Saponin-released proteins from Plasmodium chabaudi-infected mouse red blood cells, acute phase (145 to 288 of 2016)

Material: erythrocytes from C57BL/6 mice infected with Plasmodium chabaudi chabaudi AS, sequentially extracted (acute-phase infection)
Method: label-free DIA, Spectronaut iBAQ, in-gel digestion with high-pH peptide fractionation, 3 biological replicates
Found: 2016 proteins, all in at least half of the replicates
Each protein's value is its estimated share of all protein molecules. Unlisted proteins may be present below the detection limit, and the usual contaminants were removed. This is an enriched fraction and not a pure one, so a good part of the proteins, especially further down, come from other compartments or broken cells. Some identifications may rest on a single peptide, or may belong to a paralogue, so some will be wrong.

Gene	Protein	Matched species	Share (%)	Detected in
PCHAS_0730700	ran-specific GTPase-activating protein 1, putative	Plasmodium chabaudi	0.09	3/3
Rps8	Small ribosomal subunit protein eS8	Mus musculus	0.089	3/3
PCHAS_1307000	triosephosphate isomerase, putative	Plasmodium chabaudi	0.088	3/3
PCHAS_0905800	succinyl-CoA synthetase alpha subunit, putative	Plasmodium chabaudi	0.088	3/3
PCHAS_0832100	elongation factor Tu, putative	Plasmodium chabaudi	0.087	3/3
Ctsb	Cathepsin B	Mus musculus	0.087	3/3
PCHAS_0816700	ATP-dependent 6-phosphofructokinase, putative	Plasmodium chabaudi	0.085	3/3
PCHAS_1446300	T-complex protein 1 subunit gamma, putative	Plasmodium chabaudi	0.085	3/3
Pycr2	Pyrroline-5-carboxylate reductase 2	Mus musculus	0.083	3/3
PCHAS_1313100	M17 leucyl aminopeptidase, putative	Plasmodium chabaudi	0.083	3/3
PCHAS_1468100	cytoadherence linked asexual protein, putative	Plasmodium chabaudi	0.082	3/3
Rps20	Small ribosomal subunit protein uS10	Mus musculus	0.081	3/3
Rpl26	Large ribosomal subunit protein uL24	Mus musculus	0.081	3/3
PCHAS_0304700	hexose transporter, putative	Plasmodium chabaudi	0.081	3/3
Mthfd1l	Monofunctional C1-tetrahydrofolate synthase, mitochondrial	Mus musculus	0.08	3/3
Dhrs11	Dehydrogenase/reductase SDR family member 11	Mus musculus	0.08	3/3
Stx8	Syntaxin-8	Mus musculus	0.08	2/3
Hadha	Trifunctional enzyme subunit alpha, mitochondrial	Mus musculus	0.078	3/3
Cat	Catalase	Mus musculus	0.078	3/3
PCHAS_1014000	succinyl-CoA ligase	Plasmodium chabaudi	0.077	3/3
Ldha	L-lactate dehydrogenase A chain	Mus musculus	0.077	3/3
PCHAS_0519300	conserved Plasmodium protein, unknown function	Plasmodium chabaudi	0.076	3/3
Pdia4	Protein disulfide-isomerase A4	Mus musculus	0.076	3/3
Idh2	Isocitrate dehydrogenase [NADP], mitochondrial	Mus musculus	0.076	3/3
Dmtn	Dematin	Mus musculus	0.075	3/3
Rps7	Small ribosomal subunit protein eS7	Mus musculus	0.075	3/3
H4c1	Histone H4	Mus musculus	0.073	3/3
Eif4b	Eukaryotic translation initiation factor 4B	Mus musculus	0.073	3/3
Gk	Glycerol kinase	Mus musculus	0.072	2/3
Ywhab	14-3-3 protein beta/alpha	Mus musculus	0.072	3/3
Ufc1	Ubiquitin-fold modifier-conjugating enzyme 1	Mus musculus	0.071	3/3
PCHAS_1238300	mitochondrial-processing peptidase subunit alpha, putative	Plasmodium chabaudi	0.071	3/3
Suclg1	Succinate--CoA ligase [ADP/GDP-forming] subunit alpha, mitochondrial	Mus musculus	0.071	3/3
Eef1g	Elongation factor 1-gamma	Mus musculus	0.071	3/3
Mtnd1	NADH-ubiquinone oxidoreductase chain 1	Mus musculus	0.071	2/3
PCHAS_1209800	dolichyl-phosphate-mannose--protein mannosyltransferase, putative	Plasmodium chabaudi	0.07	3/3
Anxa2	Annexin A2	Mus musculus	0.068	3/3
PCHAS_1356500	60S ribosomal protein L6, putative	Plasmodium chabaudi	0.068	3/3
Hmgcl	Hydroxymethylglutaryl-CoA lyase, mitochondrial	Mus musculus	0.067	3/3
PCHAS_1140800	aminomethyltransferase, mitochondrial, putative	Plasmodium chabaudi	0.067	3/3
Rps4x	Small ribosomal subunit protein eS4	Mus musculus	0.066	3/3
Grpel1	GrpE protein homolog 1, mitochondrial	Mus musculus	0.065	3/3
PCHAS_1242700	Hsc70-interacting protein, putative	Plasmodium chabaudi	0.065	3/3
PCHAS_0213000	Plasmodium exported protein, unknown function	Plasmodium chabaudi	0.064	3/3
PCHAS_0313000	T-complex protein 1 subunit theta, putative	Plasmodium chabaudi	0.063	3/3
Cltc	Clathrin heavy chain 1	Mus musculus	0.063	3/3
PCHAS_1331900	fam-a protein	Plasmodium chabaudi	0.063	3/3
PCHAS_1201200	fam-a protein	Plasmodium chabaudi	0.062	3/3
Lonp1	Lon protease homolog, mitochondrial	Mus musculus	0.061	3/3
Rack1	Small ribosomal subunit protein RACK1	Mus musculus	0.061	3/3
Fgb	Fibrinogen beta chain	Mus musculus	0.06	3/3
PCHAS_0310800	asparagine--tRNA ligase, putative	Plasmodium chabaudi	0.06	3/3
Idh3g	Isocitrate dehydrogenase [NAD] subunit gamma 1, mitochondrial	Mus musculus	0.059	3/3
Prdx4	Peroxiredoxin-4	Mus musculus	0.059	3/3
Coq5	2-methoxy-6-polyprenyl-1,4-benzoquinol methylase, mitochondrial	Mus musculus	0.059	2/3
Gatd3	Glutamine amidotransferase-like class 1 domain-containing protein 3, mitochondrial	Mus musculus	0.059	3/3
Rpl6	Large ribosomal subunit protein eL6	Mus musculus	0.059	3/3
Jup	Junction plakoglobin	Mus musculus	0.059	3/3
Cfl1	Cofilin-1	Mus musculus	0.059	3/3
Skp1	S-phase kinase-associated protein 1	Mus musculus	0.058	2/3
PCHAS_0818000	RNA-binding protein musashi, putative	Plasmodium chabaudi	0.058	3/3
Art4	Ecto-ADP-ribosyltransferase 4	Mus musculus	0.057	3/3
Nadk2	NAD kinase 2, mitochondrial	Mus musculus	0.057	3/3
Selenbp1	Methanethiol oxidase	Mus musculus	0.057	3/3
PCHAS_0619600	apoptosis-inducing factor, putative	Plasmodium chabaudi	0.057	3/3
Rps3a	Small ribosomal subunit protein eS1	Mus musculus	0.057	3/3
Rhoa	Transforming protein RhoA	Mus musculus	0.056	3/3
Decr1	2,4-dienoyl-CoA reductase [(3E)-enoyl-CoA-producing], mitochondrial	Mus musculus	0.055	3/3
Rap1b	Ras-related protein Rap-1b	Mus musculus	0.054	3/3
Clybl	Citramalyl-CoA lyase, mitochondrial	Mus musculus	0.054	3/3
PCHAS_0813300	inhibitor of cysteine proteases, putative	Plasmodium chabaudi	0.054	3/3
PCHAS_1032900	rhoptry-associated protein 1, putative	Plasmodium chabaudi	0.054	3/3
Rpl23a	Large ribosomal subunit protein uL23	Mus musculus	0.054	3/3
Ugp2	UTP--glucose-1-phosphate uridylyltransferase	Mus musculus	0.054	2/3
PCHAS_0621600	Obg-like ATPase 1, putative	Plasmodium chabaudi	0.054	3/3
Sucla2	Succinate--CoA ligase [ADP-forming] subunit beta, mitochondrial	Mus musculus	0.053	3/3
Rpl31	Large ribosomal subunit protein eL31	Mus musculus	0.053	3/3
Rpl10a	Large ribosomal subunit protein uL1	Mus musculus	0.053	3/3
PCHAS_1321700	6-phosphogluconate dehydrogenase, decarboxylating, putative	Plasmodium chabaudi	0.052	3/3
PCHAS_0822000	inosine-5'-monophosphate dehydrogenase, putative	Plasmodium chabaudi	0.052	3/3
PCHAS_1118100	cell division cycle protein 48 homologue, putative	Plasmodium chabaudi	0.052	3/3
Tufm	Elongation factor Tu, mitochondrial	Mus musculus	0.052	3/3
Ak3	GTP:AMP phosphotransferase AK3, mitochondrial	Mus musculus	0.052	3/3
Rpl10	Large ribosomal subunit protein uL16	Mus musculus	0.052	3/3
Rps11	Small ribosomal subunit protein uS17	Mus musculus	0.051	3/3
Rpl14	Large ribosomal subunit protein eL14	Mus musculus	0.051	3/3
Tubb4b	Tubulin beta-4B chain	Mus musculus	0.051	3/3
PCHAS_1451300	microgamete surface protein MiGS, putative	Plasmodium chabaudi	0.051	3/3
TCTP	Translationally-controlled tumor protein homolog	Plasmodium chabaudi	0.05	3/3
Rpl12	Large ribosomal subunit protein uL11	Mus musculus	0.05	3/3
Txnrd2	Thioredoxin reductase 2, mitochondrial	Mus musculus	0.05	3/3
Hsp90aa1	Heat shock protein HSP 90-alpha	Mus musculus	0.049	3/3
Bcat2	Branched-chain-amino-acid aminotransferase, mitochondrial	Mus musculus	0.049	3/3
Urod	Uroporphyrinogen decarboxylase	Mus musculus	0.049	3/3
Sntb1	Beta-1-syntrophin	Mus musculus	0.048	2/3
PCHAS_0612200	glutathione peroxidase-like thioredoxin peroxidase, putative	Plasmodium chabaudi	0.048	3/3
PCHAS_0409400	parasite-infected erythrocyte surface protein	Plasmodium chabaudi	0.048	3/3
Atp5pb	ATP synthase peripheral stalk subunit b, mitochondrial	Mus musculus	0.048	3/3
Rps19	Small ribosomal subunit protein eS19	Mus musculus	0.047	3/3
PCHAS_1362300	aspartate carbamoyltransferase, putative	Plasmodium chabaudi	0.047	3/3
Rpl27a	Large ribosomal subunit protein uL15	Mus musculus	0.047	3/3
Pnpo	Pyridoxine-5'-phosphate oxidase	Mus musculus	0.047	3/3
PCHAS_0107900	T-complex protein 1 subunit zeta, putative	Plasmodium chabaudi	0.047	3/3
PCHAS_0406400	60S ribosomal protein L7, putative	Plasmodium chabaudi	0.046	3/3
Erp44	Endoplasmic reticulum resident protein 44	Mus musculus	0.046	3/3
Rpl9	Large ribosomal subunit protein uL6	Mus musculus	0.046	3/3
Mthfd1	C-1-tetrahydrofolate synthase, cytoplasmic	Mus musculus	0.046	3/3
Nfs1	Cysteine desulfurase	Mus musculus	0.046	3/3
Snx3	Sorting nexin-3	Mus musculus	0.045	3/3
Rpl3	Large ribosomal subunit protein uL3	Mus musculus	0.045	3/3
Eef1d	Elongation factor 1-delta	Mus musculus	0.045	3/3
Hagh	Hydroxyacylglutathione hydrolase, mitochondrial	Mus musculus	0.045	3/3
Add1	Alpha-adducin	Mus musculus	0.045	3/3
PCHAS_0307100	serine repeat antigen 3, putative	Plasmodium chabaudi	0.045	3/3
PCHAS_0206500	heptatricopeptide repeat and RAP domain-containing protein, putative	Plasmodium chabaudi	0.045	3/3
Mccc1	Methylcrotonoyl-CoA carboxylase subunit alpha, mitochondrial	Mus musculus	0.045	2/3
PCHAS_1220900	lysophospholipase, putative	Plasmodium chabaudi	0.045	3/3
Add2	Beta-adducin	Mus musculus	0.044	3/3
Arl6ip5	PRA1 family protein 3	Mus musculus	0.044	3/3
Arpc3	Actin-related protein 2/3 complex subunit 3	Mus musculus	0.044	3/3
Rpl17	Large ribosomal subunit protein uL22	Mus musculus	0.044	3/3
Prkcsh	Glucosidase 2 subunit beta	Mus musculus	0.044	3/3
Gstp1	Glutathione S-transferase P 1	Mus musculus	0.043	3/3
Gp5	Platelet glycoprotein V	Mus musculus	0.043	3/3
Suclg2	Succinate--CoA ligase [GDP-forming] subunit beta, mitochondrial	Mus musculus	0.043	3/3
Dnajc3	DnaJ homolog subfamily C member 3	Mus musculus	0.043	3/3
Rps25	Small ribosomal subunit protein eS25	Mus musculus	0.042	3/3
PCHAS_1311000	heat shock protein 90, putative	Plasmodium chabaudi	0.042	3/3
Timm44	Mitochondrial import inner membrane translocase subunit TIM44	Mus musculus	0.042	3/3
PCHAS_1011400	Hsp70/Hsp90 organizing protein, putative	Plasmodium chabaudi	0.042	3/3
Rpl18a	Large ribosomal subunit protein eL20	Mus musculus	0.042	3/3
Mecr	Enoyl-[acyl-carrier-protein] reductase, mitochondrial	Mus musculus	0.042	3/3
Aldoa	Fructose-bisphosphate aldolase A	Mus musculus	0.042	3/3
Fgg	Fibrinogen gamma chain	Mus musculus	0.042	3/3
PCHAS_0720300	conserved protein, unknown function	Plasmodium chabaudi	0.042	3/3
PCHAS_1146300	fam-a protein	Plasmodium chabaudi	0.042	3/3
Mesd	LRP chaperone MESD	Mus musculus	0.041	3/3
Pdhb	Pyruvate dehydrogenase E1 component subunit beta, mitochondrial	Mus musculus	0.041	3/3
Serbp1	SERPINE1 mRNA-binding protein 1	Mus musculus	0.041	3/3
PCHAS_1455600	acyl-CoA synthetase, putative	Plasmodium chabaudi	0.041	3/3
Atic	Bifunctional purine biosynthesis protein ATIC	Mus musculus	0.041	3/3
Acadsb	Short/branched chain specific acyl-CoA dehydrogenase, mitochondrial	Mus musculus	0.041	3/3
Ppia	Peptidyl-prolyl cis-trans isomerase A	Mus musculus	0.041	3/3
Thbs1	Thrombospondin-1	Mus musculus	0.041	3/3